# MYO18A – Uncharacterized protein, Gallus gallus

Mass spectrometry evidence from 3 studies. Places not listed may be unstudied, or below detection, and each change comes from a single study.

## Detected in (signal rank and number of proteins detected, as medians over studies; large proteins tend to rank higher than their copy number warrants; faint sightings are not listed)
• bursa of Fabricius (Gallus gallus with Reticuloendotheliosis virus): rank 490 of 5600 (1 study)
• midbrain: rank 1600 of 5800 (1 study)
• chondrogenic micromass culture: rank 2200 of 5900 (1 study)